== Mus musculus Rho GTPase-activating protein 45 (Arhgap45) [Q3TBD2] ==

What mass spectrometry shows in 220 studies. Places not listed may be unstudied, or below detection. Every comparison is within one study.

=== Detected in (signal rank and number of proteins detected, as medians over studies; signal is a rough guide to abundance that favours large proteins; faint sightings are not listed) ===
* activated CD4+ T cells [#110 of 4600 (2 studies, 100 to 120)]
* naive CD4+ T cells [#130 of 3500 (4 studies, 46 to 170)]
* induced regulatory T cells [#200 of 3800 (1 study)]
* naive CD8+ T cells [#250 of 4700 (2 studies, 170 to 330)]
* liver endothelial cells [#290 of 4100 (1 study)]
* T cells [#330 of 5100 (4 studies, 260 to 1100)]
* dendritic cells [#110 of 560 (1 study)]
* B cells [#380 of 6000 (3 studies, 250 to 490)]
* blood basophils [#300 of 3700 (1 study)]
* spleen T cells [#290 of 3300 (1 study)]
* spleen B cells [#390 of 5900 (2 studies, 380 to 410)]
* bone marrow neutrophils [#320 of 3700 (4 studies, 200 to 650)]
* CD4+ T cells [#410 of 6100 (9 studies, middle half 240 to 500)]
* AML cells [#390 of 5600 (1 study)]
* splenic CD4+ T cells [#220 of 1700 (1 study)]
* bone marrow monocytes [#350 of 4100 (1 study)]
* natural killer cells [#380 of 4600 (1 study)]
* activated splenocytes [#400 of 5000 (1 study)]
* lung neutrophils [#370 of 4000 (2 studies, 350 to 380)]
* lymph node T cells [#510 of 7000 (1 study)]
* liver sinusoidal endothelial cells [#490 of 6500 (1 study)]
* lineage-negative bone marrow cells [#390 of 4000 (1 study)]
* peritoneal exudate cells [#450 of 4700 (1 study)]
* bone marrow inflammatory monocytes [#530 of 6700 (1 study)]
* blood myeloid cells [#600 of 6000 (1 study)]
* blood progenitor cells [#700 of 8300 (1 study)]
* Th2 cells [#680 of 7200 (2 studies, 520 to 830)]
* preosteoclasts [#610 of 5600 (1 study)]
* activated B cells [#780 of 7800 (2 studies, 700 to 860)]
* thymus [#800 of 7800 (3 studies, 200 to 860)]
* preMegE bone marrow progenitors [#590 of 4200 (1 study)]
* dorsal root ganglion macrophages [#410 of 1900 (1 study)]
* cytotoxic T cells [#800 of 6600 (5 studies, 580 to 960)]
* peritoneal mast cells [#680 of 4700 (1 study)]
* T-cell blasts [#640 of 4100 (1 study)]
* peritoneal macrophages [#820 of 6800 (1 study)]
* CD8+ T cells [#810 of 6500 (15 studies, middle half 610 to 1200)]
* spinal cord macrophages [#920 of 8400 (1 study)]
* γδT17 cells [#830 of 6100 (1 study)]
* cultured microglia [#990 of 7000 (1 study)]
* Hoxb8-derived macrophages [#850 of 5100 (2 studies, 830 to 870)]
* Hoxb8-derived neutrophils [#770 of 3900 (1 study)]
* leukemia stem cells [#970 of 6100 (2 studies, 720 to 1200)]
* preCFU-E bone marrow progenitors [#880 of 4400 (1 study)]
* bone marrow pro/pre-B cells [#860 of 4200 (1 study)]
* bone marrow-derived dendritic cells (Mus musculus with Murine coronavirus) [#690 of 2600 (1 study)]
* Th17 cells [#950 of 4600 (2 studies, 920 to 980)]
* bone marrow-derived dendritic cells [#760 of 2900 (2 studies, 620 to 900)]
* forearm bone [#1100 of 6400 (1 study)]
* microglia [#1100 of 6000 (9 studies, middle half 1100 to 1200)]
* mast cells [#1200 of 6600 (1 study)]
* pelvis [#1200 of 6100 (1 study)]
* femur [#1200 of 6200 (1 study)]
* spleen [#1200 of 6600 (11 studies, middle half 660 to 1600)]
* marginal zone B cells [#1100 of 4900 (1 study)]
* splenic marginal zone B cells [#1100 of 4900 (1 study)]
* immortalized macrophages [#980 of 3400 (2 studies, 150 to 1800)]
* synovial fluid [#740 of 2000 (1 study)]
* hematopoietic stem cells [#670 of 1500 (3 studies, 560 to 2100)]
* bone marrow-derived macrophages [#1000 of 3500 (12 studies, middle half 860 to 1200)]
* immortalized bone marrow-derived macrophages [#1200 of 4400 (5 studies, 1000 to 1800)]
* RAW264.7 cells [#1300 of 4900 (5 studies, 470 to 1500)]
* MutuDC cells [#1500 of 6400 (1 study)]
* bone marrow [#1200 of 4400 (4 studies, 780 to 1600)]
* IMG microglial cells [#1700 of 7700 (2 studies, 1600 to 1800)]
* ML-1 cells [#1600 of 7000 (1 study)]
* calvaria [#1300 of 4600 (1 study)]
* fetal liver HSPCs [#1100 of 3300 (1 study)]
* BMA3.1A7 cells [#1500 of 5500 (1 study)]
* bone marrow-derived macrophages (Mus musculus with Mycobacterium avium) [#940 of 2100 (1 study)]
* alveolar macrophages [#1300 of 4000 (1 study)]
* macrophages [#1600 of 5500 (2 studies, 1300 to 1900)]
* kidney abscess (Mus musculus with Staphylococcus aureus) [#1000 of 2100 (1 study)]
* RAW264.7 cells (Mus musculus with Streptococcus suis) [#1200 of 2800 (1 study)]
* monocytic MDSCs [#1000 of 1900 (1 study)]
* J774A.1 cells [#1900 of 5900 (1 study)]
* hematopoietic progenitor cells [#2100 of 6600 (1 study)]
* KPK cells [#1600 of 3700 (1 study)]
* LSK hematopoietic stem and progenitor cells [#1000 of 1500 (1 study)]
* Hoxb8 progenitor cells [#1800 of 4800 (1 study)]
* BV-2 cells [#2100 of 6100 (4 studies, 1600 to 3100)]
* activated T cells [#1300 of 2300 (1 study)]
* pre-B cells [#1500 of 3000 (2 studies, 1200 to 1900)]
* glomeruli [#2900 of 9700 (1 study)]
* cortical GFP-negative cells [#2000 of 4700 (1 study)]
* forebrain [#2600 of 7600 (1 study)]
* Hoxb8-FL cells [#1600 of 2600 (1 study)]
* glomerular endothelial cells [#1900 of 4000 (1 study)]
* Ba/F3 cells [#2300 of 5300 (2 studies, 2000 to 2500)]
* splenic red pulp macrophages [#2600 of 6400 (1 study)]
* lung tumor [#2400 of 5500 (1 study)]
* epididymal white adipose tissue [#2400 of 5500 (2 studies, 2000 to 2900)]
* gonadal white adipocytes [#3000 of 7600 (1 study)]
* liver-recruited macrophages [#2300 of 4600 (1 study)]
* E0771 cells [#2700 of 6000 (1 study)]
* lung [#2600 of 5700 (14 studies, middle half 1700 to 3100)]
* osteoclasts [#2000 of 3400 (1 study)]
* visceral adipose tissue [#3300 of 8700 (1 study)]
* kidney glomerulus [#3400 of 8800 (1 study)]
* diaphragm [#2900 of 6100 (1 study)]
* muscle [#2300 of 3500 (1 study)]
* skeletal muscle [#2400 of 3700 (1 study)]
* embryonic fibroblasts [#3900 of 8800 (1 study)]
* liver [#3700 of 6500 (17 studies, middle half 2800 to 4300)]
* subcutaneous adipose tissue [#4200 of 8700 (1 study)]
* colon epithelial cells [#4200 of 7700 (1 study)]
* ileum [#3700 of 6100 (1 study)]
* Hepa 1-6 cells [#4200 of 7800 (1 study)]
* colon [#4400 of 8200 (2 studies, 3500 to 5200)]
* hepatoma cells [#5100 of 8600 (1 study)]
* brown adipose tissue [#4900 of 7900 (1 study)]
* intestine [#5100 of 8000 (1 study)]
* hippocampus [#5300 of 8400 (1 study)]
* mammary xenograft tumor (Homo sapiens with Mus musculus) [#5600 of 8300 (1 study)]

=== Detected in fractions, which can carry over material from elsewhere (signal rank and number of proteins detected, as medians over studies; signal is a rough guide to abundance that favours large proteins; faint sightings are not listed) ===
* bone marrow c-Kit+ cells, culture medium [#130 of 1000 (1 study)]
* induced regulatory T cells, cell surface [#230 of 2400 (1 study)]
* T-cell blasts, T-cell immunological synaptosomes [#300 of 3300 (1 study)]
* bone marrow, cytoplasm [#490 of 7300 (1 study)]
* bone marrow-derived macrophages, phagosomes [#350 of 2100 (1 study)]
* RAW264.7 cells, phagosomes [#530 of 2800 (1 study)]
* lung, nuclear extract [#1000 of 7400 (1 study)]
* bone marrow neutrophils, neutrophil extracellular traps [#840 of 4600 (1 study)]
* T-cell blasts, exosomes [#780 of 3100 (1 study)]
* bone marrow neutrophils, neutrophil extracellular traps (Mus musculus with SFTS virus) [#1100 of 4200 (1 study)]
* bone marrow, membranes [#1800 of 8500 (1 study)]

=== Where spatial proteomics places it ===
* cytosol [RAW264.7 cells]

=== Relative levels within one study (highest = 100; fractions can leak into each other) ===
* thymus 100, spleen 77, lung 19
* cultured microglia 100, microglia 73, BV-2 cells 23
* bone marrow 100, spleen 55, lung 29, subcutaneous white adipose tissue 15, down to large intestine 5

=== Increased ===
* MYCi361 vs untreated, both activated, in primary B cells from mouse lymph nodes: 1.6x (n=3)
* treated vs untreated, in distal colon of mice: 3x (n=8)
* 8 weeks high-fat diet vs 8 weeks regular chow, in epididymal visceral white adipose tissue of mice: 12x (n=5)
* 4 weeks high-fat diet then 4 weeks chow vs 8 weeks regular chow, in epididymal visceral white adipose tissue of mice: 14x (n=5)
* medium from Atg7 knockout adipocytes vs medium from wild type adipocytes, both on high-fat diet, in medium conditioned for 24 h by gonadal white adipose tissue adipocytes from high-fat-diet-fed mice: 2.4x (n=4)
* day 4 neutrophils vs day 0 progenitors, control cells, in neutrophils differentiated from mouse Hoxb8 cells for 4 days vs mouse Hoxb8 cell-derived progenitors, before differentiation: 3.5x (n=3)
* 4T1 tumor-bearing sham-irradiated vs non-tumor-bearing control, in lungs of adult female Balb/c mice: 3.4x (n=4)
* cerulein-induced acute pancreatitis vs sham, in pancreas of mice: 3x (n=6)
* treated vs untreated, in proximal colon of mice: 2.9x (n=8)
* Ube2h conditional knockout (Vav1-Cre) vs wild type, in sorted blood reticulocytes of mice: 1.5x (n=3)
* Maea conditional knockout (Vav1-Cre) vs wild type, in sorted blood reticulocytes of mice: 1.7x (n=2)
* Pkp2 conditional knockout vs control, in right ventricle of mice: 1.9x (n=5)
* chronic hypoxia added to high-fat diet and L-NAME vs high-fat diet and L-NAME alone, in right ventricle of adult mice: quantified only in RV RV-HFpEF (n=5)
* spared nerve injury vs sham surgery, 14 days after, in sciatic nerve of 4-week-old male mice: 1.9x (n=6)
* imiquimod with vehicle gel vs vehicle gel only, in back skin of adult mice: 1.8x (n=6)
* 4 weeks vs 1 week of age, in spleen of C57BL/6J mice: 2.3x (n=10)

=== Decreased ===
* LPS + IL-4 stimulation vs naive, in primary B cells from mouse lymph nodes, activated in culture: 2.3x (n=3)
* activated vs naive, in primary B cells from mouse lymph nodes: 3.2x (n=3)
* LPS and IL-4 (24 h) vs naive, in CD19+ B cells sorted from lymph nodes of adult C57BL/6 mice: 2.1x (n=3)
* anti-CD40 (40 h) vs naive, in B cells purified from lymph nodes of adult C57BL/6 mice: 1.5x (n=3)
* anti-CD40 + IL-4 (40 h) vs naive, in B cells purified from lymph nodes of adult C57BL/6 mice: 3.5x (n=3)
* anti-IgM (40 h) vs naive, in B cells purified from lymph nodes of adult C57BL/6 mice: 5.5x (n=3)
* anti-IgM + anti-CD40 (40 h) vs naive, in B cells purified from lymph nodes of adult C57BL/6 mice: 7.3x (n=3); this study has 2 more such comparisons
* GATA-2 -77 enhancer mutant vs wild type, in FACS-sorted blood progenitor cells from mice: 1.6x (n=3)
* CD3/CD28 activation for 24 h vs non-stimulated, empty vector, in primary CD4+ T cells from mice transduced with an empty vector: 1.9x (n=4)
* CD3/CD28 activation for 48 h vs non-stimulated, empty vector, in primary CD4+ T cells from mice transduced with an empty vector: 2.6x (n=4)
* CD3/CD28 stimulation for 48 h vs not stimulated, Foxk1 knockout, in CD8+ T cells from wild-type mice: 4x (n=4)
* LPS (6 h) vs untreated, in immortalized mouse macrophages (wild type): 2.2x (n=3)
* LPS (24 h) vs untreated, in immortalized mouse macrophages (wild type): 3.5x (n=3)
* LPS (6 h) vs untreated, in MARCKS knockout cells, in immortalized mouse macrophages with CRISPR MARCKS knockout: 2x (n=3)
* LPS (24 h) vs untreated, in MARCKS knockout cells, in immortalized mouse macrophages with CRISPR MARCKS knockout: 2.4x (n=3)
* high-fat diet-induced obesity vs chow-fed control, in inguinal white adipose tissue of adult male C57BL/6J mice: 2.2x (n=5)
* APP NL-G-F knock-in vs wild type, 12 months old, in CD11b-positive microglia isolated from cerebrum of mice: 1.6x (n=3)
* 24 h activation with anti-CD3/CD28 vs resting, young mice, in naive CD4+ T cells purified from spleens of mice: 2.4x (n=3)
* IFN-γ activation vs resting, in phagosomes isolated from RAW264.7 mouse macrophages: 2x (n=3)
* activated (CD11a-positive) vs control (CD11a-negative) CD4+ T cells, in wild-type mice, in flow-sorted splenic CD4+ T cells from Plasmodium chabaudi-infected mice at day 6 of infection: 1.8x (n=3)
* activated (CD11a-positive) vs control (CD11a-negative) CD4+ T cells, in P2rx7 knockout mice, in flow-sorted splenic CD4+ T cells from Plasmodium chabaudi-infected mice at day 6 of infection: 2.2x (n=3)
* cold (5 °C) vs thermoneutral (30 °C), 3 weeks, in subcutaneous white adipose tissue of male C57BL/6J mice: 2.4x (n=5)

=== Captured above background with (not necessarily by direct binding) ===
* CD6-Strep-tag pull-down vs untagged wild-type control, both unstimulated, in Strep-Tactin pull-downs from long-term expanded primary CD4+ T cells of C57BL/6 mice: 7.2x (n=5)
* CD6-Strep-tag pull-down vs untagged wild-type control, both stimulated 30 s with anti-CD3 and anti-CD4, in Strep-Tactin pull-downs from long-term expanded primary CD4+ T cells of C57BL/6 mice: 5.4x (n=11)
* CD6-Strep-tag pull-down vs untagged wild-type control, both treated 300 s with pervanadate, in Strep-Tactin pull-downs from long-term expanded primary CD4+ T cells of C57BL/6 mice: 2.4x (n=9)
* CD5-OST pull-down vs wild-type control pull-down, anti-CD3 and anti-CD4 stimulation for 30 s, in Strep-Tactin pull-downs from short-term expanded primary CD4+ T cells of mice: 10x (n=3)
* CD5-OST pull-down vs wild-type control pull-down, anti-CD3 and anti-CD4 stimulation for 120 s, in Strep-Tactin pull-downs from short-term expanded primary CD4+ T cells of mice: 5.3x (n=3)
* CD5-OST pull-down vs wild-type control pull-down, anti-CD3 and anti-CD4 stimulation for 300 s, in Strep-Tactin pull-downs from short-term expanded primary CD4+ T cells of mice: 2.7x (n=3)
* HRP-coated E. coli phagosome labeling vs unlabeled E. coli control, in phagosome lumen proximity-labeling pull-downs from immortalized mouse bone marrow-derived macrophages: 3x (n=3)

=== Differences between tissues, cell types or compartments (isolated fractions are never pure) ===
* cTECs vs mTECs, in Mus musculus: 1.8x higher (n=3)
* kidney vs liver, ZT7, in Mus musculus nuclear extract: 3.4x lower (n=3)
* lung vs kidney, in Mus musculus: quantified only in lung (n=3)
* lung vs liver, ZT7, in Mus musculus nuclear extract: 4x higher (n=3)
* lung vs liver, ZT10, in Mus musculus nuclear extract: 5.4x higher (n=3)
* mesangial cells vs endothelial cells, in Mus musculus: quantified only in endothelial (n=5)
* preCFU-E vs preMegE, both wild type, in Mus musculus: 1.7x lower (n=3)
* TIS vs parental cell lysate, in Mus musculus T-cell blasts: 3.7x higher (n=3)
* TIS vs parental cell lysate, in Mus musculus T-cell blasts: 4.7x higher (n=3)
* CD8+ vs CD4+ T-cell blast lysate, in Mus musculus T-cell blasts: 1.6x lower (n=3)

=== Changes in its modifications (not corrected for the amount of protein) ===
* S1017 phosphorylation (Q3TBD2): EPO vs untreated, wild-type JAK2, in mouse Ba/F3 pro-B cells expressing JAK2: 2.6x higher (n=4)
* S14 phosphorylation (Q3TBD2): EPO vs untreated, wild-type JAK2, in mouse Ba/F3 pro-B cells expressing JAK2: 2.1x higher (n=4)
* S14 phosphorylation (Q3TBD2): ruxolitinib and EPO vs EPO alone, wild-type JAK2, in mouse Ba/F3 pro-B cells expressing JAK2: 2.3x lower (n=4)
* S23 phosphorylation (Q3TBD2): JAK2 V617F vs wild-type JAK2, both untreated, in mouse Ba/F3 pro-B cells expressing JAK2: 1.8x lower (n=4)
* S23 phosphorylation (Q3TBD2): quizartinib (24 h) vs untreated, in mouse Ba/F3 cells expressing FLT3-ITD with the insertion in the juxtamembrane domain: 2.4x higher (n=4)
* S577 phosphorylation (Q3TBD2): JAK2 V617F vs wild-type JAK2, both untreated, in mouse Ba/F3 pro-B cells expressing JAK2: 2.3x higher (n=4)
* S577 phosphorylation (Q3TBD2): EPO vs untreated, wild-type JAK2, in mouse Ba/F3 pro-B cells expressing JAK2: 2x higher (n=4)
* S577 phosphorylation (Q3TBD2): ruxolitinib and EPO vs EPO alone, wild-type JAK2, in mouse Ba/F3 pro-B cells expressing JAK2: 1.7x lower (n=4)
* S584 phosphorylation (Q3TBD2): EPO vs untreated, wild-type JAK2, in mouse Ba/F3 pro-B cells expressing JAK2: quantified only in WT untreated (n=4)
* S591 phosphorylation (Q3TBD2): ruxolitinib and EPO vs EPO alone, wild-type JAK2, in mouse Ba/F3 pro-B cells expressing JAK2: 1.6x higher (n=4)
* S92 phosphorylation (Q3TBD2): ruxolitinib and EPO vs EPO alone, wild-type JAK2, in mouse Ba/F3 pro-B cells expressing JAK2: 10x lower (n=4)
* S948 phosphorylation (Q3TBD2): Ybx1 shRNA knockdown vs non-targeting shRNA, in mouse Ba/F3 pro-B cells expressing JAK2 V617F: 1.6x higher (n=4)